# Homo sapiens PSMA8 Proteasome subunit alpha-type 8 [Q8TAA3]

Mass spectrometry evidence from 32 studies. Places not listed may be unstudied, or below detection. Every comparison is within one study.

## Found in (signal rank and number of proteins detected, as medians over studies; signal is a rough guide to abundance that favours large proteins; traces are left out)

* HT-29 cells | #310 of 9400 (2 studies, 280 to 350)
* trophectoderm-like cells | #320 of 8600 (1 study)
* cortical plate | #210 of 2600 (1 study)
* ventricular zone | #220 of 2600 (1 study)
* neuroepithelial stem cells | #250 of 3200 (1 study)
* differentiated neurons | #250 of 3200 (1 study)
* sperm | #270 of 3300 (8 studies, middle half 210 to 880)
* endometrium | #400 of 4000 (1 study)
* Caki-1 cells | #350 of 2200 (1 study)
* semen | #350 of 1800 (1 study)
* urinary bladder | #590 of 4600 (1 study)
* 786-O cells | #360 of 1600 (1 study)
* thyroid | #450 of 2200 (1 study)
* placenta | #490 of 2500 (1 study)
* tonsil | #460 of 2200 (1 study)
* adrenal gland | #640 of 3600 (1 study)
* ACH-3P cells | #590 of 2600 (1 study)
* appendix | #540 of 2000 (1 study)
* seminal vesicle | #520 of 1800 (1 study)
* anus | #620 of 2600 (1 study)
* SiHa cells | #480 of 1400 (1 study)
* aortic smooth muscle cells | #1200 of 5300 (1 study)
* occipital cortex | #1000 of 3800 (1 study)
* medulla oblongata | #900 of 2900 (1 study)
* C-33 A cells | #630 of 1400 (1 study)
* Mast97 cells | #1600 of 8700 (1 study)
* ovary | #850 of 2300 (1 study)
* iPSC-derived neural stem cells (Homo sapiens with Zika virus) | #720 of 1500 (1 study)
* MAST109 cells | #1800 of 8700 (1 study)
* KCNR cells | #1800 of 8700 (1 study)
* parietal cortex | #1200 of 3700 (1 study)
* HCC827 cells | #620 of 960 (1 study)
* iPSC-derived neural stem cells (Homo sapiens with Dengue virus) | #780 of 1500 (1 study)
* spleen | #1300 of 3200 (1 study)
* iPSC-derived neural stem cells | #900 of 1500 (1 study)
* temporal lobe | #1500 of 3800 (1 study)
* glioblastoma primary cells | #1400 of 3200 (1 study)
* SEM cells | #2200 of 8100 (1 study)
* chorionic villi | #1000 of 1500 (1 study)
* testis | #2300 of 5700 (1 study)
* brain | #2000 of 3800 (1 study)
* Ramos cells | #4600 of 6800 (1 study)
* OCI-Ly1 cells | #5000 of 7900 (1 study)

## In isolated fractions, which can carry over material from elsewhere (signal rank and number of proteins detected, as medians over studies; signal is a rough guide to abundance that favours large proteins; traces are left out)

* myotubes, culture medium | #360 of 2500 (1 study)
* middle frontal gyrus, membranes | #360 of 1700 (1 study)
* Jurkat cells, extracellular vesicles | #380 of 1600 (1 study)

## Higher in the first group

* ATP6V1E1 knockdown vs non-targeting control [lysosomes isolated by Lyso-IP from human K562 CRISPRi cells (total lysosomal extract)]: 1.5x (n=3)

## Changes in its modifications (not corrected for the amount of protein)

* S209 phosphorylation (Q8TAA3): 10% serum (10 min) vs untreated [human ML-1 cells]: 2.1x lower (n=4)